Title: E3 ubiquitin-protein ligase rififylin (RFFL), Homo sapiens [Q8WZ73]

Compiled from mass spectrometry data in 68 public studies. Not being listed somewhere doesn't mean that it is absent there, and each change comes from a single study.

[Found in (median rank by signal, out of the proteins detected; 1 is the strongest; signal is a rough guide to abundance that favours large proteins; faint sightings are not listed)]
* hCMEC/D3 cells | rank 1200 of 3200 (1 study)
* Caki-2 cells | rank 2100 of 3300 (1 study)
* A-498 cells | rank 2200 of 3300 (1 study)
* OV231 cells | rank 3500 of 7200 (1 study)
* mesenchymal stem cells | rank 3500 of 6800 (1 study)
* HCCLM3 cells | rank 3500 of 5800 (1 study)
* VL-17A cells | rank 3600 of 6100 (1 study)
* MIA PaCa-2 cells | rank 4500 of 8600 (1 study)
* 2-cell embryo | rank 3800 of 6100 (1 study)
* HepG2 cells | rank 4500 of 8200 (1 study)
* K562 cells | rank 4200 of 6900 (1 study)
* esophagus | rank 4000 of 6000 (1 study)
* A549-ACE2 cells (Homo sapiens with Severe acute respiratory syndrome-related coronavirus) | rank 4000 of 5700 (1 study)
* A549-ACE2 cells | rank 4000 of 5700 (1 study)
* Huh7 cells | rank 5200 of 9200 (2 studies, 5200 to 5300)
* A549 cells (Homo sapiens with Simian adenovirus Y25 with Severe acute respiratory syndrome coronavirus 2) | rank 4400 of 6400 (1 study)
* A549 cells | rank 4600 of 6900 (4 studies, 3900 to 5500)
* OV81.2 cells | rank 4800 of 7200 (1 study)
* RC-K8 cells | rank 5000 of 7800 (1 study)
* H441 cells | rank 5100 of 7700 (2 studies, 5000 to 5100)
* HCT116 cells | rank 5600 of 9300 (2 studies, 4600 to 6500)
* LP-1 cells | rank 5200 of 8100 (1 study)
* OVCAR-3 cells | rank 5000 of 7300 (1 study)
* EBC-1 cells | rank 4900 of 7100 (1 study)
* MDA-MB-231 cells | rank 5100 of 7700 (1 study)
* 1321N1 cells | rank 6200 of 11000 (1 study)
* PSN1 cells | rank 5600 of 8900 (1 study)
* MCF7 cells | rank 5900 of 8900 (1 study)
* LS180 cells | rank 6800 of 11000 (1 study)
* HEK293 cells | rank 7200 of 11000 (1 study)

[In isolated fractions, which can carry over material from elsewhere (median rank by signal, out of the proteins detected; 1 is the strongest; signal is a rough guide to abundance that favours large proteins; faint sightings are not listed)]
* 16HBE14o- cells, microvesicles | rank 65 of 3800 (1 study)
* 16HBE14o- cells, microvesicles (Homo sapiens with Mycobacteroides abscessus) | rank 260 of 4500 (1 study)
* seminal plasma, extracellular vesicles | rank 360 of 2200 (1 study)

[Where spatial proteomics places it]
* lysosome | SGBS preadipocytes

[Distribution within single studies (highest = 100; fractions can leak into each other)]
* thyroid cancer cells 100, pleura cancer cell lines 97, pancreas cancer cell lines 90, liver cancer cell lines 89, down to skin cancer cell lines 41
* HCC1937 cells 100, HCC1954 cells 88, BT-549 cells 83, HCC70 cells 68, down to SK-BR-3 cells 44
* HCC38 cells 100, HCC1419 cells 59, HCC1143 cells 59, T47D cells 50, down to CAL-51 cells 41
* HCC1937 cells 100, MDA-MB-468 cells 55, MDA-MB-453 cells 51, MDA-MB-231 cells 51, down to HCC2157 cells 37
* CCRF-SB cells 100, COG-LL-356h cells 77, Kasumi-10 cells 56, TALL-104 cells 50, down to MN-60 cells 16

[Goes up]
* YRDC knockdown vs control knockdown, both in high threonine medium — human GSC456 glioblastoma stem cells — 1.6x (n=4)
* auxin-induced UPF1 depletion (15 h) vs DMSO — human HCT116 cells with auxin-inducible degron-tagged UPF1 — 1.7x (n=5)
* auxin-induced UPF1 depletion (18 h) vs DMSO — human HCT116 cells with auxin-inducible degron-tagged UPF1 — 1.8x (n=5)
* auxin-induced UPF1 depletion (24 h) vs DMSO — human HCT116 cells with auxin-inducible degron-tagged UPF1 — 2.1x (n=4)
* induced hepatocytes vs iPSCs, both control — induced hepatocytes differentiated from human iPSCs in culture vs human induced pluripotent stem cells — 2.1x (n=5)
* day 7 of differentiation vs day 0 iPSCs — human Ff-I01 iPSCs differentiated into hepatocyte-like cells in 2D culture — 1.7x (n=3)
* day 9 of differentiation vs day 0 iPSCs — human Ff-I01 iPSCs differentiated into hepatocyte-like cells in 2D culture — 2.7x (n=3)
* day 11 of differentiation vs day 0 iPSCs — human Ff-I01 iPSCs differentiated into hepatocyte-like cells in 2D culture — 2.4x (n=3)
* day 13 of differentiation vs day 0 iPSCs — human Ff-I01 iPSCs differentiated into hepatocyte-like cells in 2D culture — 3.4x (n=3); this study has 2 more such comparisons
* MYLIP knockdown vs non-targeting control — lysosomes isolated by Lyso-IP from human K562 CRISPRi cells (total lysosomal extract) — 1.5x (n=3)
* ATP6V1E1 knockdown vs non-targeting control — lysosomes isolated by Lyso-IP from human K562 CRISPRi cells (total lysosomal extract) — 1.4x (n=3)
* hepatocellular carcinoma tumor vs adjacent non-tumor tissue — liver tissue from patients with hepatocellular carcinoma — 1.9x (n=124)
* compound T (48 h) vs DMSO — human LNCaP cells — 1.7x (n=3)
* radioresistant vs parental (radiosensitive) — human MDA-MB-231 triple-negative breast cancer cells — 1.7x (n=3)
* 10 µM TBBPA vs DMSO (8 days) — in vitro differentiated human SGBS adipocytes — 1.6x (n=4)
* differentiation for 10 days vs undifferentiated, wild type — human SH-SY5Y neuroblastoma cells — 2x (n=3)
* chloroquine vs untreated — small extracellular vesicles from human triple-negative breast cancer cells — 1.3x (n=3)
* 2% DMSO vs N2B27 medium without DMSO — human naive pluripotent stem cells differentiated in 2D culture toward trophectoderm — 1.7x
* TBXT-inhibiting DARPin D4 vs control DARPin E3_5, both with non-targeting sgRNA — human UM-Chor1 chordoma cells expressing Cas9 — 2x (n=3)
* 100 mM ethanol for 48 h vs untreated — human VL-17A cells (HepG2 derivative overexpressing alcohol dehydrogenase and CYP2E1) — 1.6x (n=5)

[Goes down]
* EBV infection (2 days) vs uninfected — primary B cells isolated from human peripheral blood and cultured — 1.7x (n=3)
* EBV infection (4 days) vs uninfected — primary B cells isolated from human peripheral blood and cultured — 2x (n=3)
* EBV infection (7 days) vs uninfected — primary B cells isolated from human peripheral blood and cultured — 1.4x (n=3)
* MARCHF6 knockout vs non-targeting control — human HEK293T cells — 1.9x (n=3)
* acetaminophen vs DMSO vehicle — human HepG2 hepatoma cells — 3.1x (n=3)
* day 7 of neuronal induction vs undifferentiated iPSCs — human iPSC-derived cells carrying doxycycline-inducible NGN2, cultured feeder-free — quantified only in iPSC (n=3)
* day 14 of neuronal induction vs undifferentiated iPSCs — human iPSC-derived cells carrying doxycycline-inducible NGN2, cultured feeder-free — quantified only in iPSC (n=3)
* ALKAL2 with lorlatinib vs ALKAL2 alone, 24 h — human NB1 neuroblastoma cells — 1.4x (n=2)
* IFN-γ (48 h) vs no IFN-γ, both with negative control siRNA — human NCI-H1944 lung adenocarcinoma cells — 2.6x (n=3)
* sotorasib (5 days) vs DMSO — human pancreatic ductal adenocarcinoma cells — 2x (n=3)
* 5 uM brequinar (7 days) vs DMSO — human PaTu-8902 pancreatic cancer cells — 1.4x (n=3)
* day 3 vs day 0 of neuronal induction, 2D culture — human ReNcell neural stem cells differentiated into neurons — 2.1x (n=2)
* day 8 vs day 0 of neuronal induction, 2D culture — human ReNcell neural stem cells differentiated into neurons — 2.3x (n=2)
* day 18 vs day 0 of neuronal induction, 2D culture — human ReNcell neural stem cells differentiated into neurons — 1.3x (n=2)
* day 3 vs day 0 of neuronal induction, 3D culture — human ReNcell neural stem cells differentiated into neurons — 1.6x (n=2)
* day 8 vs day 0 of neuronal induction, 3D culture — human ReNcell neural stem cells differentiated into neurons — 1.5x (n=2)

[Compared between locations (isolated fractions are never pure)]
* milk fat globule membrane fraction vs intact milk fat globules — washed milk fat globules from human breast milk — 3.5x higher (n=12)
* membrane/organelle fraction vs cytosol, resting cells — Homo sapiens CD4+ T cells — 2.7x higher (n=3)

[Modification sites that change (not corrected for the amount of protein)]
* S226 phosphorylation (Q8WZ73): cisplatin for 24 h vs untreated, V5-CT45 cells — human OVCAR5 ovarian cancer cells — 1.7x higher (n=4)
* S226 phosphorylation (Q8WZ73): okadaic acid vs untreated — human retinal pigment epithelial cells — 1.4x lower (n=3)
* S226 phosphorylation (Q8WZ73): DYRK1B-SFB overexpression (doxycycline, 36 h) vs DYRK1B control line — human RPE1 epithelial cells — 2.9x lower (n=2)
* S226 phosphorylation (Q8WZ73): DYRK1A(WT)-SFB overexpression vs parental — human RPE-1 retinal pigment epithelial cells — 1.5x higher (n=4)
* S226 phosphorylation (Q8WZ73): kinase-dead DYRK1A(K188R)-SFB vs wild-type DYRK1A-SFB overexpression — human RPE-1 retinal pigment epithelial cells — 1.6x lower (n=4)
* S226 and/or S229 phosphorylation (Q8WZ73): CT45 siRNA vs control siRNA, untreated — human 59M ovarian cancer cells — 1.7x higher (n=4)
* S226 and/or S229 phosphorylation (Q8WZ73): CT45 siRNA vs control siRNA, carboplatin — human 59M ovarian cancer cells — 2.5x higher (n=4)
* S229 phosphorylation (Q8WZ73): cisplatin for 24 h vs untreated, V5-CT45 cells — human OVCAR5 ovarian cancer cells — 1.7x higher (n=4)
* S229 phosphorylation (Q8WZ73): okadaic acid vs untreated — human retinal pigment epithelial cells — 1.4x lower (n=3)
* S229 phosphorylation (Q8WZ73): DYRK1B-SFB overexpression (doxycycline, 36 h) vs DYRK1B control line — human RPE1 epithelial cells — 2.5x lower (n=2)
* S229 phosphorylation (Q8WZ73): DYRK1A(WT)-SFB overexpression vs parental — human RPE-1 retinal pigment epithelial cells — 1.5x higher (n=4)
* S232 phosphorylation (Q8WZ73): DYRK1A(WT)-SFB overexpression vs parental — human RPE-1 retinal pigment epithelial cells — 1.4x higher (n=4)
* S232 phosphorylation (Q8WZ73): kinase-dead DYRK1A(K188R)-SFB vs wild-type DYRK1A-SFB overexpression — human RPE-1 retinal pigment epithelial cells — 1.6x lower (n=4)
* S232 phosphorylation (Q8WZ73): 10 µM L41 (72 h) vs untreated — human U251 glioblastoma cells — 2.1x lower (n=4)
* S240 phosphorylation (Q8WZ73): CT45 siRNA vs control siRNA, untreated — human 59M ovarian cancer cells — 1.8x higher (n=4)
* S240 phosphorylation (Q8WZ73): osimertinib-resistant AZR3 vs sensitive parental, both treated with 50 nM osimertinib for 1 h — human H1975 lung adenocarcinoma cells — 2.1x higher (n=3)
* S240 phosphorylation (Q8WZ73): MRTX1257 (72 h) vs DMSO — human NCI-H358 lung cancer cells — 1.4x lower (n=4)
* S240 phosphorylation (Q8WZ73): cisplatin for 24 h vs untreated, V5 control cells — human OVCAR5 ovarian cancer cells — 2.7x lower (n=4)
* S240 phosphorylation (Q8WZ73): cisplatin for 24 h vs untreated, V5-CT45 cells — human OVCAR5 ovarian cancer cells — 3.6x lower (n=4)
* S240 phosphorylation (Q8WZ73): 2 µM rosiglitazone vs solvent control — differentiated human SGBS adipocytes at day 12 — quantified only in rosiglitazone (n=4)
* S240 phosphorylation (Q8WZ73): 1 day vs 0 min of differentiation — human pluripotent stem cells differentiating into cerebral organoids — 1.5x lower (n=4)
* Y34 phosphorylation (Q8WZ73): regorafenib, selumetinib, vemurafenib and GDC-0994 combination vs vehicle — human SW620 colorectal carcinoma cells — 1.8x higher (n=2)
* Y34 phosphotyrosine (Q8WZ73): pirtobrutinib vs DMSO in wild-type BTK cells — human TMD8 lymphoma cells expressing BTK — 2.4x higher (n=2)
* Y34 phosphotyrosine (Q8WZ73): pirtobrutinib vs DMSO in BTK L528W cells — human TMD8 lymphoma cells expressing BTK — 1.6x higher (n=3)
* Y34 phosphotyrosine (Q8WZ73): ETC-159 (56 h) vs vehicle — orthotopic xenograft tumours of human HPAF-II pancreatic cancer cells in NSG mice — quantified only in vehicle (n=5)